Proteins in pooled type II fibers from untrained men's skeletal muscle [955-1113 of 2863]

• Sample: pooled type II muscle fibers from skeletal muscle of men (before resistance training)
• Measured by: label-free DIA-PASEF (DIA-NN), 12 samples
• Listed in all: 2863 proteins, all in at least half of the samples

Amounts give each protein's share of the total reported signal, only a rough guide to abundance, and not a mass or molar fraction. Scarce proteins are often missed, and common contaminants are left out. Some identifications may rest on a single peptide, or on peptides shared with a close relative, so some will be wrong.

{"gene": "OGN", "protein_name": "Mimecan", "amount (ppm)": 89, "detected_in": "12/12"}
{"gene": "ENOPH1", "protein_name": "Enolase-phosphatase E1", "amount (ppm)": 89, "detected_in": "12/12"}
{"gene": "RTRAF", "protein_name": "RNA transcription, translation and transport factor protein", "amount (ppm)": 89, "detected_in": "12/12"}
{"gene": "PTPA", "protein_name": "Serine/threonine-protein phosphatase 2A activator", "amount (ppm)": 89, "detected_in": "12/12"}
{"gene": "PAFAH1B1", "protein_name": "Platelet-activating factor acetylhydrolase IB subunit beta", "amount (ppm)": 89, "detected_in": "12/12"}
{"gene": "HNRNPU", "protein_name": "Heterogeneous nuclear ribonucleoprotein U", "amount (ppm)": 88, "detected_in": "12/12"}
{"gene": "RPS15A", "protein_name": "Small ribosomal subunit protein uS8", "amount (ppm)": 88, "detected_in": "12/12"}
{"gene": "ISCA2", "protein_name": "Iron-sulfur cluster assembly 2 homolog, mitochondrial", "amount (ppm)": 88, "detected_in": "12/12"}
{"gene": "TUBA3C", "protein_name": "Tubulin alpha-3C chain", "amount (ppm)": 88, "detected_in": "12/12"}
{"gene": "RAD23A", "protein_name": "UV excision repair protein RAD23 homolog A", "amount (ppm)": 88, "detected_in": "12/12"}
{"gene": "MT-ND2", "protein_name": "NADH-ubiquinone oxidoreductase chain 2", "amount (ppm)": 88, "detected_in": "12/12"}
{"gene": "SRSF3", "protein_name": "Serine/arginine-rich splicing factor 3", "amount (ppm)": 88, "detected_in": "12/12"}
{"gene": "CES2", "protein_name": "Cocaine esterase", "amount (ppm)": 88, "detected_in": "12/12"}
{"gene": "DCN", "protein_name": "Decorin", "amount (ppm)": 88, "detected_in": "12/12"}
{"gene": "PSMA2", "protein_name": "Proteasome subunit alpha type-2", "amount (ppm)": 87, "detected_in": "12/12"}
{"gene": "VTN", "protein_name": "Vitronectin", "amount (ppm)": 87, "detected_in": "12/12"}
{"gene": "UBQLN1", "protein_name": "Ubiquilin-1", "amount (ppm)": 87, "detected_in": "12/12"}
{"gene": "ESYT1", "protein_name": "Extended synaptotagmin-1", "amount (ppm)": 87, "detected_in": "12/12"}
{"gene": "SEC22B", "protein_name": "Vesicle-trafficking protein SEC22b", "amount (ppm)": 87, "detected_in": "12/12"}
{"gene": "DHRS7C", "protein_name": "Dehydrogenase/reductase SDR family member 7C", "amount (ppm)": 87, "detected_in": "12/12"}
{"gene": "GANAB", "protein_name": "Neutral alpha-glucosidase AB", "amount (ppm)": 87, "detected_in": "12/12"}
{"gene": "EPDR1", "protein_name": "Mammalian ependymin-related protein 1", "amount (ppm)": 87, "detected_in": "12/12"}
{"gene": "GSTZ1", "protein_name": "Maleylacetoacetate isomerase", "amount (ppm)": 87, "detected_in": "12/12"}
{"gene": "PRKG1", "protein_name": "cGMP-dependent protein kinase 1", "amount (ppm)": 87, "detected_in": "12/12"}
{"gene": "LGALS3", "protein_name": "Galectin-3", "amount (ppm)": 87, "detected_in": "12/12"}
{"gene": "KYAT1", "protein_name": "Kynurenine--oxoglutarate transaminase 1", "amount (ppm)": 87, "detected_in": "12/12"}
{"gene": "CLU", "protein_name": "Clusterin", "amount (ppm)": 86, "detected_in": "12/12"}
{"gene": "TAGLN2", "protein_name": "Transgelin-2", "amount (ppm)": 86, "detected_in": "12/12"}
{"gene": "G3BP1", "protein_name": "Ras GTPase-activating protein-binding protein 1", "amount (ppm)": 86, "detected_in": "12/12"}
{"gene": "PSMC6", "protein_name": "26S proteasome regulatory subunit 10B", "amount (ppm)": 86, "detected_in": "12/12"}
{"gene": "GMPPB", "protein_name": "Mannose-1-phosphate guanylyltransferase catalytic subunit beta", "amount (ppm)": 86, "detected_in": "12/12"}
{"gene": "NDUFA1", "protein_name": "NADH dehydrogenase [ubiquinone] 1 alpha subcomplex subunit 1", "amount (ppm)": 86, "detected_in": "12/12"}
{"gene": "PANK4", "protein_name": "4'-phosphopantetheine phosphatase", "amount (ppm)": 85, "detected_in": "12/12"}
{"gene": "PRELP", "protein_name": "Prolargin", "amount (ppm)": 85, "detected_in": "12/12"}
{"gene": "CSE1L", "protein_name": "Exportin-2", "amount (ppm)": 85, "detected_in": "12/12"}
{"gene": "COQ10A", "protein_name": "Coenzyme Q-binding protein COQ10 homolog A, mitochondrial", "amount (ppm)": 85, "detected_in": "12/12"}
{"gene": "STOM", "protein_name": "Stomatin", "amount (ppm)": 84, "detected_in": "12/12"}
{"gene": "FKBP2", "protein_name": "Peptidyl-prolyl cis-trans isomerase FKBP2", "amount (ppm)": 84, "detected_in": "12/12"}
{"gene": "COASY", "protein_name": "Bifunctional coenzyme A synthase", "amount (ppm)": 84, "detected_in": "12/12"}
{"gene": "RNPEP", "protein_name": "Aminopeptidase B", "amount (ppm)": 84, "detected_in": "12/12"}
{"gene": "NAE1", "protein_name": "NEDD8-activating enzyme E1 regulatory subunit", "amount (ppm)": 84, "detected_in": "12/12"}
{"gene": "CSDE1", "protein_name": "Cold shock domain-containing protein E1", "amount (ppm)": 84, "detected_in": "12/12"}
{"gene": "S100A4", "protein_name": "Protein S100-A4", "amount (ppm)": 84, "detected_in": "12/12"}
{"gene": "VPS25", "protein_name": "Vacuolar protein-sorting-associated protein 25", "amount (ppm)": 84, "detected_in": "12/12"}
{"gene": "SYNJ2BP", "protein_name": "Synaptojanin-2-binding protein", "amount (ppm)": 84, "detected_in": "12/12"}
{"gene": "FXR1", "protein_name": "RNA-binding protein FXR1", "amount (ppm)": 84, "detected_in": "12/12"}
{"gene": "PSMF1", "protein_name": "Proteasome inhibitor PI31 subunit", "amount (ppm)": 84, "detected_in": "12/12"}
{"gene": "PDCD5", "protein_name": "Programmed cell death protein 5", "amount (ppm)": 84, "detected_in": "12/12"}
{"gene": "TMEM109", "protein_name": "Voltage-gated monoatomic cation channel TMEM109", "amount (ppm)": 83, "detected_in": "12/12"}
{"gene": "CPPED1", "protein_name": "Serine/threonine-protein phosphatase CPPED1", "amount (ppm)": 83, "detected_in": "12/12"}
{"gene": "GPS1", "protein_name": "COP9 signalosome complex subunit 1", "amount (ppm)": 83, "detected_in": "12/12"}
{"gene": "ZW10", "protein_name": "Centromere/kinetochore protein zw10 homolog", "amount (ppm)": 83, "detected_in": "12/12"}
{"gene": "UBAC1", "protein_name": "Ubiquitin-associated domain-containing protein 1", "amount (ppm)": 83, "detected_in": "12/12"}
{"gene": "SPTA1", "protein_name": "Spectrin alpha chain, erythrocytic 1", "amount (ppm)": 83, "detected_in": "12/12"}
{"gene": "TMEM143", "protein_name": "Transmembrane protein 143", "amount (ppm)": 83, "detected_in": "12/12"}
{"gene": "NDUFB11", "protein_name": "NADH dehydrogenase [ubiquinone] 1 beta subcomplex subunit 11, mitochondrial", "amount (ppm)": 82, "detected_in": "12/12"}
{"gene": "PLAA", "protein_name": "Phospholipase A-2-activating protein", "amount (ppm)": 82, "detected_in": "12/12"}
{"gene": "PSMB3", "protein_name": "Proteasome subunit beta type-3", "amount (ppm)": 82, "detected_in": "12/12"}
{"gene": "PIN1", "protein_name": "Peptidyl-prolyl cis-trans isomerase NIMA-interacting 1", "amount (ppm)": 82, "detected_in": "12/12"}
{"gene": "FAHD1", "protein_name": "Oxaloacetate tautomerase FAHD1, mitochondrial", "amount (ppm)": 82, "detected_in": "12/12"}
{"gene": "DHX9", "protein_name": "ATP-dependent RNA helicase A", "amount (ppm)": 82, "detected_in": "12/12"}
{"gene": "PPP1R3A", "protein_name": "Protein phosphatase 1 regulatory subunit 3A", "amount (ppm)": 82, "detected_in": "12/12"}
{"gene": "SH3GLB1", "protein_name": "Endophilin-B1", "amount (ppm)": 82, "detected_in": "12/12"}
{"gene": "PLPBP", "protein_name": "Pyridoxal phosphate homeostasis protein", "amount (ppm)": 82, "detected_in": "12/12"}
{"gene": "RAB21", "protein_name": "Ras-related protein Rab-21", "amount (ppm)": 81, "detected_in": "12/12"}
{"gene": "PDIA4", "protein_name": "Protein disulfide-isomerase A4", "amount (ppm)": 81, "detected_in": "12/12"}
{"gene": "HSPBP1", "protein_name": "Hsp70-binding protein 1", "amount (ppm)": 81, "detected_in": "12/12"}
{"gene": "HIKESHI", "protein_name": "Protein Hikeshi", "amount (ppm)": 81, "detected_in": "12/12"}
{"gene": "AKR1A1", "protein_name": "Aldo-keto reductase family 1 member A1", "amount (ppm)": 81, "detected_in": "12/12"}
{"gene": "EIF4H", "protein_name": "Eukaryotic translation initiation factor 4H", "amount (ppm)": 81, "detected_in": "12/12"}
{"gene": "SUGP2", "protein_name": "SURP and G-patch domain-containing protein 2", "amount (ppm)": 81, "detected_in": "11/12"}
{"gene": "MLIP", "protein_name": "Muscular LMNA-interacting protein", "amount (ppm)": 81, "detected_in": "12/12"}
{"gene": "APRT", "protein_name": "Adenine phosphoribosyltransferase", "amount (ppm)": 81, "detected_in": "12/12"}
{"gene": "PPP1R2", "protein_name": "Protein phosphatase inhibitor 2", "amount (ppm)": 81, "detected_in": "12/12"}
{"gene": "PPME1", "protein_name": "Protein phosphatase methylesterase 1", "amount (ppm)": 80, "detected_in": "12/12"}
{"gene": "EIF3M", "protein_name": "Eukaryotic translation initiation factor 3 subunit M", "amount (ppm)": 80, "detected_in": "12/12"}
{"gene": "EPHX2", "protein_name": "Bifunctional epoxide hydrolase 2", "amount (ppm)": 80, "detected_in": "12/12"}
{"gene": "KARS1", "protein_name": "Lysine--tRNA ligase", "amount (ppm)": 80, "detected_in": "12/12"}
{"gene": "ARPC4", "protein_name": "Actin-related protein 2/3 complex subunit 4", "amount (ppm)": 80, "detected_in": "11/12"}
{"gene": "WDR43", "protein_name": "WD repeat-containing protein 43", "amount (ppm)": 80, "detected_in": "11/12"}
{"gene": "PPP3R1", "protein_name": "Calcineurin subunit B type 1", "amount (ppm)": 80, "detected_in": "12/12"}
{"gene": "FLNA", "protein_name": "Filamin-A", "amount (ppm)": 80, "detected_in": "12/12"}
{"gene": "UBE2M", "protein_name": "NEDD8-conjugating enzyme Ubc12", "amount (ppm)": 80, "detected_in": "12/12"}
{"gene": "ANK3", "protein_name": "Ankyrin-3", "amount (ppm)": 80, "detected_in": "12/12"}
{"gene": "HNRNPH3", "protein_name": "Heterogeneous nuclear ribonucleoprotein H3", "amount (ppm)": 80, "detected_in": "12/12"}
{"gene": "NDUFA12", "protein_name": "NADH dehydrogenase [ubiquinone] 1 alpha subcomplex subunit 12", "amount (ppm)": 80, "detected_in": "12/12"}
{"gene": "MAOB", "protein_name": "Amine oxidase [flavin-containing] B", "amount (ppm)": 80, "detected_in": "12/12"}
{"gene": "DCTPP1", "protein_name": "dCTP pyrophosphatase 1", "amount (ppm)": 80, "detected_in": "12/12"}
{"gene": "FAHD2A", "protein_name": "Oxaloacetate tautomerase FAHD2A, mitochondrial", "amount (ppm)": 80, "detected_in": "12/12"}
{"gene": "TNS1", "protein_name": "Tensin-1", "amount (ppm)": 80, "detected_in": "12/12"}
{"gene": "GNB2", "protein_name": "Guanine nucleotide-binding protein G(I)/G(S)/G(T) subunit beta-2", "amount (ppm)": 80, "detected_in": "12/12"}
{"gene": "APPL1", "protein_name": "DCC-interacting protein 13-alpha", "amount (ppm)": 79, "detected_in": "12/12"}
{"gene": "SPR", "protein_name": "Sepiapterin reductase", "amount (ppm)": 79, "detected_in": "12/12"}
{"gene": "RPS10", "protein_name": "Small ribosomal subunit protein eS10", "amount (ppm)": 79, "detected_in": "12/12"}
{"gene": "SMYD2", "protein_name": "N-lysine methyltransferase SMYD2", "amount (ppm)": 79, "detected_in": "12/12"}
{"gene": "SYPL2", "protein_name": "Synaptophysin-like protein 2", "amount (ppm)": 79, "detected_in": "12/12"}
{"gene": "MTAP", "protein_name": "S-methyl-5'-thioadenosine phosphorylase", "amount (ppm)": 79, "detected_in": "12/12"}
{"gene": "CAPZA1", "protein_name": "F-actin-capping protein subunit alpha-1", "amount (ppm)": 79, "detected_in": "12/12"}
{"gene": "PLS3", "protein_name": "Plastin-3", "amount (ppm)": 78, "detected_in": "12/12"}
{"gene": "TMED10", "protein_name": "Transmembrane emp24 domain-containing protein 10", "amount (ppm)": 78, "detected_in": "12/12"}
{"gene": "SPTAN1", "protein_name": "Spectrin alpha chain, non-erythrocytic 1", "amount (ppm)": 78, "detected_in": "12/12"}
{"gene": "HEXB", "protein_name": "Beta-hexosaminidase subunit beta", "amount (ppm)": 77, "detected_in": "10/12"}
{"gene": "MBNL1", "protein_name": "Muscleblind-like protein 1", "amount (ppm)": 77, "detected_in": "12/12"}
{"gene": "BOLA2", "protein_name": "BolA-like protein 2", "amount (ppm)": 77, "detected_in": "12/12"}
{"gene": "SPEG", "protein_name": "Striated muscle preferentially expressed protein kinase", "amount (ppm)": 77, "detected_in": "12/12"}
{"gene": "GMPR", "protein_name": "GMP reductase 1", "amount (ppm)": 76, "detected_in": "12/12"}
{"gene": "RPL5", "protein_name": "Large ribosomal subunit protein uL18", "amount (ppm)": 76, "detected_in": "12/12"}
{"gene": "ENSA", "protein_name": "Alpha-endosulfine", "amount (ppm)": 76, "detected_in": "12/12"}
{"gene": "YARS1", "protein_name": "Tyrosine--tRNA ligase, cytoplasmic", "amount (ppm)": 76, "detected_in": "12/12"}
{"gene": "MCM7", "protein_name": "DNA replication licensing factor MCM7", "amount (ppm)": 76, "detected_in": "10/12"}
{"gene": "CMPK1", "protein_name": "UMP-CMP kinase", "amount (ppm)": 76, "detected_in": "12/12"}
{"gene": "HINT3", "protein_name": "Adenosine 5'-monophosphoramidase HINT3", "amount (ppm)": 76, "detected_in": "12/12"}
{"gene": "JPH1", "protein_name": "Junctophilin-1", "amount (ppm)": 75, "detected_in": "12/12"}
{"gene": "CHCHD10", "protein_name": "Coiled-coil-helix-coiled-coil-helix domain-containing protein 10, mitochondrial", "amount (ppm)": 75, "detected_in": "12/12"}
{"gene": "ANK1", "protein_name": "Ankyrin-1", "amount (ppm)": 75, "detected_in": "12/12"}
{"gene": "NIT2", "protein_name": "Omega-amidase NIT2", "amount (ppm)": 75, "detected_in": "12/12"}
{"gene": "CUL5", "protein_name": "Cullin-5", "amount (ppm)": 75, "detected_in": "12/12"}
{"gene": "ARL3", "protein_name": "ADP-ribosylation factor-like protein 3", "amount (ppm)": 75, "detected_in": "12/12"}
{"gene": "FBN1", "protein_name": "Fibrillin-1", "amount (ppm)": 75, "detected_in": "12/12"}
{"gene": "RBM3", "protein_name": "RNA-binding protein 3", "amount (ppm)": 75, "detected_in": "12/12"}
{"gene": "CCS", "protein_name": "Copper chaperone for superoxide dismutase", "amount (ppm)": 75, "detected_in": "12/12"}
{"gene": "TLN1", "protein_name": "Talin-1", "amount (ppm)": 75, "detected_in": "12/12"}
{"gene": "RPL22", "protein_name": "Large ribosomal subunit protein eL22", "amount (ppm)": 74, "detected_in": "12/12"}
{"gene": "HINT2", "protein_name": "Adenosine 5'-monophosphoramidase HINT2", "amount (ppm)": 74, "detected_in": "12/12"}
{"gene": "CPNE1", "protein_name": "Copine-1", "amount (ppm)": 74, "detected_in": "12/12"}
{"gene": "ALAD", "protein_name": "Delta-aminolevulinic acid dehydratase", "amount (ppm)": 74, "detected_in": "12/12"}
{"gene": "ELOB", "protein_name": "Elongin-B", "amount (ppm)": 74, "detected_in": "12/12"}
{"gene": "CRKL", "protein_name": "Crk-like protein", "amount (ppm)": 74, "detected_in": "12/12"}
{"gene": "HSD17B4", "protein_name": "Peroxisomal multifunctional enzyme type 2", "amount (ppm)": 74, "detected_in": "12/12"}
{"gene": "IGFN1", "protein_name": "Immunoglobulin-like and fibronectin type III domain-containing protein 1", "amount (ppm)": 74, "detected_in": "11/12"}
{"gene": "PFKFB1", "protein_name": "6-phosphofructo-2-kinase/fructose-2,6-bisphosphatase 1", "amount (ppm)": 74, "detected_in": "12/12"}
{"gene": "APCS", "protein_name": "Serum amyloid P-component", "amount (ppm)": 74, "detected_in": "12/12"}
{"gene": "COPS6", "protein_name": "COP9 signalosome complex subunit 6", "amount (ppm)": 74, "detected_in": "12/12"}
{"gene": "DNM2", "protein_name": "Dynamin-2", "amount (ppm)": 74, "detected_in": "12/12"}
{"gene": "ETHE1", "protein_name": "Persulfide dioxygenase ETHE1, mitochondrial", "amount (ppm)": 74, "detected_in": "12/12"}
{"gene": "GLRX", "protein_name": "Glutaredoxin-1", "amount (ppm)": 73, "detected_in": "12/12"}
{"gene": "EIF4G1", "protein_name": "Eukaryotic translation initiation factor 4 gamma 1", "amount (ppm)": 73, "detected_in": "12/12"}
{"gene": "HSPA4", "protein_name": "Heat shock 70 kDa protein 4", "amount (ppm)": 73, "detected_in": "12/12"}
{"gene": "PDK2", "protein_name": "[Pyruvate dehydrogenase (acetyl-transferring)] kinase isozyme 2, mitochondrial", "amount (ppm)": 73, "detected_in": "12/12"}
{"gene": "RPL27", "protein_name": "Large ribosomal subunit protein eL27", "amount (ppm)": 73, "detected_in": "12/12"}
{"gene": "BGN", "protein_name": "Biglycan", "amount (ppm)": 73, "detected_in": "12/12"}
{"gene": "MAPK12", "protein_name": "Mitogen-activated protein kinase 12", "amount (ppm)": 73, "detected_in": "12/12"}
{"gene": "RPS11", "protein_name": "Small ribosomal subunit protein uS17", "amount (ppm)": 72, "detected_in": "12/12"}
{"gene": "GLRX5", "protein_name": "Glutaredoxin-related protein 5, mitochondrial", "amount (ppm)": 72, "detected_in": "12/12"}
{"gene": "SCFD1", "protein_name": "Sec1 family domain-containing protein 1", "amount (ppm)": 72, "detected_in": "12/12"}
{"gene": "ACOT13", "protein_name": "Acyl-coenzyme A thioesterase 13", "amount (ppm)": 72, "detected_in": "12/12"}
{"gene": "ITIH5", "protein_name": "Inter-alpha-trypsin inhibitor heavy chain H5", "amount (ppm)": 72, "detected_in": "12/12"}
{"gene": "RPS20", "protein_name": "Small ribosomal subunit protein uS10", "amount (ppm)": 72, "detected_in": "12/12"}
{"gene": "TINAGL1", "protein_name": "Tubulointerstitial nephritis antigen-like", "amount (ppm)": 72, "detected_in": "12/12"}
{"gene": "RARS1", "protein_name": "Arginine--tRNA ligase, cytoplasmic", "amount (ppm)": 71, "detected_in": "12/12"}
{"gene": "F2", "protein_name": "Prothrombin", "amount (ppm)": 71, "detected_in": "12/12"}
{"gene": "SCRN2", "protein_name": "Secernin-2", "amount (ppm)": 71, "detected_in": "12/12"}
{"gene": "EIF4E", "protein_name": "Eukaryotic translation initiation factor 4E", "amount (ppm)": 71, "detected_in": "12/12"}
{"gene": "SBDS", "protein_name": "Ribosome maturation protein SBDS", "amount (ppm)": 71, "detected_in": "12/12"}
{"gene": "LYPLA2", "protein_name": "Acyl-protein thioesterase 2", "amount (ppm)": 71, "detected_in": "12/12"}
{"gene": "PDPR", "protein_name": "Pyruvate dehydrogenase phosphatase regulatory subunit, mitochondrial", "amount (ppm)": 71, "detected_in": "12/12"}
{"gene": "CDNF", "protein_name": "Cerebral dopamine neurotrophic factor", "amount (ppm)": 71, "detected_in": "12/12"}
{"gene": "RPL10A", "protein_name": "Large ribosomal subunit protein uL1", "amount (ppm)": 71, "detected_in": "12/12"}
{"gene": "VAMP3", "protein_name": "Vesicle-associated membrane protein 3", "amount (ppm)": 71, "detected_in": "12/12"}